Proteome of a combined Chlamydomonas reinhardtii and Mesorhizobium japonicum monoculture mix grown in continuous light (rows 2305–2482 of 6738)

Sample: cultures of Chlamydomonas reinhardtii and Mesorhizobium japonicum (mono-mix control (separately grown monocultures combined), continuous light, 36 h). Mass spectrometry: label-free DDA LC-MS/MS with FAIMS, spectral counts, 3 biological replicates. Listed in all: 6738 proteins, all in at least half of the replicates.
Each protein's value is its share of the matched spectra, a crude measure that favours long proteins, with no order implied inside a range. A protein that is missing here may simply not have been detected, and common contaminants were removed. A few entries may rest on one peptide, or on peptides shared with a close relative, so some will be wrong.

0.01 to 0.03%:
Gene or accession	Description	Organism
CAH1	Carbonic anhydrase 1	Chlamydomonas reinhardtii
CHLRE_01g004950v5	DJ-1/PfpI domain-containing protein	Chlamydomonas reinhardtii
CHLRE_01g005813v5	Uncharacterized protein	Chlamydomonas reinhardtii
CHLRE_01g011300v5	Carboxypeptidase	Chlamydomonas reinhardtii
CHLRE_01g012600v5	phosphoglucomutase (alpha-D-glucose-1,6-bisphosphate-dependent)	Chlamydomonas reinhardtii
CHLRE_01g014000v5	Uncharacterized protein	Chlamydomonas reinhardtii
CHLRE_01g019500v5	Uncharacterized protein	Chlamydomonas reinhardtii
CHLRE_01g024150v5	Uncharacterized protein	Chlamydomonas reinhardtii
CHLRE_01g028550v5	OTU domain-containing protein	Chlamydomonas reinhardtii
CHLRE_01g030250v5	3'(2'),5'-bisphosphate nucleotidase	Chlamydomonas reinhardtii
CHLRE_01g030950v5	EKC/KEOPS complex subunit CGI121	Chlamydomonas reinhardtii
CHLRE_01g033350v5	Aldehyde dehydrogenase domain-containing protein	Chlamydomonas reinhardtii
CHLRE_01g045600v5	non-specific serine/threonine protein kinase	Chlamydomonas reinhardtii
CHLRE_01g051950v5	Peptidase A1 domain-containing protein	Chlamydomonas reinhardtii
CHLRE_01g057061v5	Uncharacterized protein	Chlamydomonas reinhardtii
CHLRE_02g078507v5	Uncharacterized protein	Chlamydomonas reinhardtii
CHLRE_02g079400v5	Uncharacterized protein	Chlamydomonas reinhardtii
CHLRE_02g090150v5	Pantoate--beta-alanine ligase	Chlamydomonas reinhardtii
CHLRE_02g093300v5	Beta-catenin-like protein 1 N-terminal domain-containing protein	Chlamydomonas reinhardtii
CHLRE_02g107400v5	Uncharacterized protein	Chlamydomonas reinhardtii
CHLRE_02g114850v5	Amidase domain-containing protein	Chlamydomonas reinhardtii
CHLRE_02g118750v5	C1q domain-containing protein	Chlamydomonas reinhardtii
CHLRE_02g119450v5	O-fucosyltransferase family protein	Chlamydomonas reinhardtii
CHLRE_02g142186v5	Uncharacterized protein	Chlamydomonas reinhardtii
CHLRE_02g142800v5	Uncharacterized protein	Chlamydomonas reinhardtii
CHLRE_02g144500v5	K Homology domain-containing protein	Chlamydomonas reinhardtii
CHLRE_02g144850v5	Uncharacterized protein	Chlamydomonas reinhardtii
CHLRE_03g145227v5	Vta1/callose synthase N-terminal domain-containing protein	Chlamydomonas reinhardtii
CHLRE_03g155300v5	Pherophorin domain-containing protein	Chlamydomonas reinhardtii
CHLRE_03g159500v5	Uncharacterized protein	Chlamydomonas reinhardtii
CHLRE_03g168150v5	Protein kinase domain-containing protein	Chlamydomonas reinhardtii
CHLRE_03g176550v5	Protein arginine N-methyltransferase	Chlamydomonas reinhardtii
CHLRE_03g177350v5	Uncharacterized protein	Chlamydomonas reinhardtii
CHLRE_03g178250v5	NADH:ubiquinone oxidoreductase 13 kD-like subunit	Chlamydomonas reinhardtii
CHLRE_03g178350v5	EF-hand domain-containing protein	Chlamydomonas reinhardtii
CHLRE_03g182500v5	Signal recognition particle subunit SRP72	Chlamydomonas reinhardtii
CHLRE_03g205050v5	Acyltransferase	Chlamydomonas reinhardtii
CHLRE_04g212300v5	PPM-type phosphatase domain-containing protein	Chlamydomonas reinhardtii
CHLRE_04g213905v5	RRM domain-containing protein	Chlamydomonas reinhardtii
CHLRE_04g219250v5	Osm-6-like protein	Chlamydomonas reinhardtii
CHLRE_04g226950v5	Nas2 N-terminal domain-containing protein	Chlamydomonas reinhardtii
CHLRE_05g235750v5	DNA mismatch repair protein	Chlamydomonas reinhardtii
CHLRE_05g241750v5	Protein-serine/threonine kinase	Chlamydomonas reinhardtii
CHLRE_06g251000v5	Uncharacterized protein	Chlamydomonas reinhardtii
CHLRE_06g259450v5	Uncharacterized protein	Chlamydomonas reinhardtii
CHLRE_06g267500v5	Proteasome subunit beta type-3	Chlamydomonas reinhardtii
CHLRE_06g271850v5	ABC transporter domain-containing protein	Chlamydomonas reinhardtii
CHLRE_06g273050v5	Uncharacterized protein	Chlamydomonas reinhardtii
CHLRE_06g273600v5	Uncharacterized protein	Chlamydomonas reinhardtii
CHLRE_06g275050v5	folate gamma-glutamyl hydrolase	Chlamydomonas reinhardtii
CHLRE_06g278195v5	Uncharacterized protein	Chlamydomonas reinhardtii
CHLRE_06g286000v5	Uncharacterized protein	Chlamydomonas reinhardtii
CHLRE_06g291150v5	RNA helicase	Chlamydomonas reinhardtii
CHLRE_06g304350v5	Uncharacterized protein	Chlamydomonas reinhardtii
CHLRE_06g308350v5	Serine/threonine-protein phosphatase	Chlamydomonas reinhardtii
CHLRE_07g314900v5	ATP-dependent RNA helicase	Chlamydomonas reinhardtii
CHLRE_07g325755v5	YCII-related domain-containing protein	Chlamydomonas reinhardtii
CHLRE_07g334750v5	PPM-type phosphatase domain-containing protein	Chlamydomonas reinhardtii
CHLRE_07g338900v5	RRM domain-containing protein	Chlamydomonas reinhardtii
CHLRE_07g350400v5	Peptidyl-prolyl cis-trans isomerase	Chlamydomonas reinhardtii
CHLRE_07g353550v5	SUI1 domain-containing protein	Chlamydomonas reinhardtii
CHLRE_07g353700v5	Uncharacterized protein	Chlamydomonas reinhardtii
CHLRE_08g374800v5	tRNA (guanine-N(7)-)-methyltransferase non-catalytic subunit	Chlamydomonas reinhardtii
CHLRE_08g380250v5	CP12 domain-containing protein	Chlamydomonas reinhardtii
CHLRE_08g383650v5	Nuclear pore complex protein Nup85	Chlamydomonas reinhardtii
CHLRE_08g384150v5	Uncharacterized protein	Chlamydomonas reinhardtii
CHLRE_08g385850v5	Protein kinase domain-containing protein	Chlamydomonas reinhardtii
CHLRE_09g386113v5	Insulin-degrading enzyme	Chlamydomonas reinhardtii
CHLRE_09g389912v5	Phospholipase A-2-activating protein	Chlamydomonas reinhardtii
CHLRE_09g391652v5	Nucleolar complex protein 2	Chlamydomonas reinhardtii
CHLRE_09g395600v5	Uncharacterized protein	Chlamydomonas reinhardtii
CHLRE_09g398650v5	Splicing factor Cactin	Chlamydomonas reinhardtii
CHLRE_09g398700v5	Uncharacterized protein	Chlamydomonas reinhardtii
CHLRE_09g408200v5	Uncharacterized protein	Chlamydomonas reinhardtii
CHLRE_09g408600v5	Extradiol ring-cleavage dioxygenase class III enzyme subunit B domain-containing protein	Chlamydomonas reinhardtii
CHLRE_09g409500v5	DNA/RNA-binding protein Alba-like domain-containing protein	Chlamydomonas reinhardtii
CHLRE_09g410300v5	Uncharacterized protein	Chlamydomonas reinhardtii
CHLRE_09g412750v5	non-specific serine/threonine protein kinase	Chlamydomonas reinhardtii
CHLRE_10g424400v5	Proteasome subunit beta	Chlamydomonas reinhardtii
CHLRE_10g434200v5	Uncharacterized protein	Chlamydomonas reinhardtii
CHLRE_10g436650v5	Uncharacterized protein	Chlamydomonas reinhardtii
CHLRE_10g439700v5	RRM domain-containing protein	Chlamydomonas reinhardtii
CHLRE_10g441450v5	Kri1-like C-terminal domain-containing protein	Chlamydomonas reinhardtii
CHLRE_10g443300v5	non-specific serine/threonine protein kinase	Chlamydomonas reinhardtii
CHLRE_10g448650v5	DAGKc domain-containing protein	Chlamydomonas reinhardtii
CHLRE_10g450650v5	C2 domain-containing protein	Chlamydomonas reinhardtii
CHLRE_10g453350v5	RING-type domain-containing protein	Chlamydomonas reinhardtii
CHLRE_10g461000v5	Uncharacterized protein	Chlamydomonas reinhardtii
CHLRE_11g467640v5	Uncharacterized protein	Chlamydomonas reinhardtii
CHLRE_11g467745v5	Uncharacterized protein	Chlamydomonas reinhardtii
CHLRE_11g467900v5	O-methyltransferase	Chlamydomonas reinhardtii
CHLRE_11g475900v5	Endonuclease/exonuclease/phosphatase domain-containing protein	Chlamydomonas reinhardtii
CHLRE_11g482700v5	HMG box domain-containing protein	Chlamydomonas reinhardtii
CHLRE_12g496700v5	Uncharacterized protein	Chlamydomonas reinhardtii
CHLRE_12g499800v5	Uncharacterized protein	Chlamydomonas reinhardtii
CHLRE_12g501100v5	TRAM domain-containing protein	Chlamydomonas reinhardtii
CHLRE_12g502250v5	Plastid lipid-associated protein/fibrillin conserved domain-containing protein	Chlamydomonas reinhardtii
CHLRE_12g503500v5	Golgi apparatus protein 1	Chlamydomonas reinhardtii
CHLRE_12g509000v5	Mitogen-activated protein kinase	Chlamydomonas reinhardtii
CHLRE_12g517400v5	Uncharacterized protein	Chlamydomonas reinhardtii
CHLRE_12g519050v5	ABM domain-containing protein	Chlamydomonas reinhardtii
CHLRE_12g531100v5	proteasome endopeptidase complex	Chlamydomonas reinhardtii
CHLRE_12g540200v5	RNA helicase	Chlamydomonas reinhardtii
CHLRE_12g542300v5	Uncharacterized protein	Chlamydomonas reinhardtii
CHLRE_12g544700v5	PUM-HD domain-containing protein	Chlamydomonas reinhardtii
CHLRE_12g555500v5	Nicotinate-nucleotide--dimethylbenzimidazole phosphoribosyltransferase	Chlamydomonas reinhardtii
CHLRE_12g560800v5	Peptidase M20 dimerisation domain-containing protein	Chlamydomonas reinhardtii
CHLRE_13g567100v5	FAD-binding PCMH-type domain-containing protein	Chlamydomonas reinhardtii
CHLRE_13g573150v5	5'-nucleotidase	Chlamydomonas reinhardtii
CHLRE_13g575750v5	Metallo-beta-lactamase domain-containing protein	Chlamydomonas reinhardtii
CHLRE_13g576650v5	Phosphoribosyl-AMP cyclohydrolase domain-containing protein	Chlamydomonas reinhardtii
CHLRE_13g579901v5	Protease Do-like PDZ domain-containing protein	Chlamydomonas reinhardtii
CHLRE_13g587500v5	Amine oxidase domain-containing protein	Chlamydomonas reinhardtii
CHLRE_13g587750v5	Conserved oligomeric Golgi complex subunit 6	Chlamydomonas reinhardtii
CHLRE_13g606050v5	Tyrosine--tRNA ligase	Chlamydomonas reinhardtii
CHLRE_14g611200v5	Uncharacterized protein	Chlamydomonas reinhardtii
CHLRE_14g612700v5	Dynein regulatory complex subunit 7	Chlamydomonas reinhardtii
CHLRE_14g615800v5	CASTOR/POLLUX/SYM8 ion channel conserved domain-containing protein	Chlamydomonas reinhardtii
CHLRE_14g616100v5	FK506-binding protein	Chlamydomonas reinhardtii
CHLRE_14g620350v5	3,4-dihydroxy-2-butanone-4-phosphate synthase	Chlamydomonas reinhardtii
CHLRE_14g625500v5	Uncharacterized protein	Chlamydomonas reinhardtii
CHLRE_14g630883v5	Uncharacterized protein	Chlamydomonas reinhardtii
CHLRE_15g637100v5	Ubiquilin	Chlamydomonas reinhardtii
CHLRE_15g638400v5	UspA domain-containing protein	Chlamydomonas reinhardtii
CHLRE_16g652900v5	RRM domain-containing protein	Chlamydomonas reinhardtii
CHLRE_16g657350v5	Uncharacterized protein	Chlamydomonas reinhardtii
CHLRE_16g662600v5	Uncharacterized protein	Chlamydomonas reinhardtii
CHLRE_16g663500v5	26S proteasome non-ATPase regulatory subunit 4 homolog	Chlamydomonas reinhardtii
CHLRE_16g664050v5	VASt domain-containing protein	Chlamydomonas reinhardtii
CHLRE_16g666334v5	galactinol--sucrose galactosyltransferase	Chlamydomonas reinhardtii
CHLRE_16g672041v5	tRNA (guanine(37)-N1)-methyltransferase	Chlamydomonas reinhardtii
CHLRE_16g678650v5	Uncharacterized protein	Chlamydomonas reinhardtii
CHLRE_16g679550v5	Serpin domain-containing protein	Chlamydomonas reinhardtii
CHLRE_16g682800v5	Uncharacterized protein	Chlamydomonas reinhardtii
CHLRE_16g685050v5	Uncharacterized protein	Chlamydomonas reinhardtii
CHLRE_16g694400v5	Mce/MlaD domain-containing protein	Chlamydomonas reinhardtii
CHLRE_16g695100v5	Acyl-CoA oxidase	Chlamydomonas reinhardtii
CHLRE_17g707500v5	Translocase of chloroplast 159/132 membrane anchor domain-containing protein	Chlamydomonas reinhardtii
CHLRE_17g718850v5	Replication protein A subunit	Chlamydomonas reinhardtii
CHLRE_17g720950v5	3-oxo-5-alpha-steroid 4-dehydrogenase C-terminal domain-containing protein	Chlamydomonas reinhardtii
CHLRE_17g725550v5	glucose-6-phosphate dehydrogenase (NADP(+))	Chlamydomonas reinhardtii
CHLRE_17g734961v5	NFACT RNA-binding domain-containing protein	Chlamydomonas reinhardtii
CHLRE_17g746597v5	Carboxypeptidase	Chlamydomonas reinhardtii
CHLRE_17g747247v5	AAA+ ATPase domain-containing protein	Chlamydomonas reinhardtii
CHLRE_50g761447v5	SAM-dependent MTase RsmB/NOP-type domain-containing protein	Chlamydomonas reinhardtii
coaD	Phosphopantetheine adenylyltransferase	Mesorhizobium japonicum
dapA	4-hydroxy-tetrahydrodipicolinate synthase	Mesorhizobium japonicum
def	Peptide deformylase	Mesorhizobium japonicum
ERY2	Large ribosomal subunit protein uL22c	Chlamydomonas reinhardtii
pgl	6-phosphogluconolactonase	Mesorhizobium japonicum
ppa	Inorganic pyrophosphatase	Mesorhizobium japonicum
proA	Gamma-glutamyl phosphate reductase	Mesorhizobium japonicum
PSAG	Photosystem I reaction center subunit V, chloroplastic	Chlamydomonas reinhardtii
pyrF	Orotidine 5'-phosphate decarboxylase	Mesorhizobium japonicum
rplR	Large ribosomal subunit protein uL18	Mesorhizobium japonicum
rpoZ	DNA-directed RNA polymerase subunit omega	Mesorhizobium japonicum
TOC34	Translocase of chloroplast 34 homolog, chloroplastic	Chlamydomonas reinhardtii
TUBG	Tubulin gamma chain	Chlamydomonas reinhardtii
WP_010909679.1	ABC transporter ATP-binding protein/permease	Mesorhizobium japonicum
WP_010909681.1	NAD+ synthase	Mesorhizobium japonicum
WP_010909721.1	acetyl/propionyl/methylcrotonyl-CoA carboxylase subunit alpha	Mesorhizobium japonicum
WP_010909784.1	type I methionyl aminopeptidase	Mesorhizobium japonicum
WP_010910059.1	creatininase family protein	Mesorhizobium japonicum
WP_010910211.1	glucose/quinate/shikimate family membrane-bound PQQ-dependent dehydrogenase	Mesorhizobium japonicum
WP_010910409.1	ABC transporter ATP-binding protein	Mesorhizobium japonicum
WP_010911168.1	succinylglutamate desuccinylase/aspartoacylase family protein	Mesorhizobium japonicum
WP_010911341.1	M3 family oligoendopeptidase	Mesorhizobium japonicum
WP_010912579.1	radical SAM family heme chaperone HemW	Mesorhizobium japonicum
WP_010912608.1	hydantoinase/oxoprolinase family protein	Mesorhizobium japonicum
WP_010912855.1	5-dehydro-2-deoxygluconokinase	Mesorhizobium japonicum
WP_010913035.1	SDR family NAD(P)-dependent oxidoreductase	Mesorhizobium japonicum
WP_010914838.1	polyprenyl synthetase family protein	Mesorhizobium japonicum
WP_010915121.1	folate-binding protein YgfZ	Mesorhizobium japonicum
WP_010915712.1	class I SAM-dependent methyltransferase	Mesorhizobium japonicum
WP_044547819.1	dihydroxy-acid dehydratase	Mesorhizobium japonicum
WP_044548186.1	substrate-binding domain-containing protein	Mesorhizobium japonicum
WP_044550233.1	outer membrane protein assembly factor BamE	Mesorhizobium japonicum
WP_044551508.1	dihydroxyacetone kinase subunit DhaK	Mesorhizobium japonicum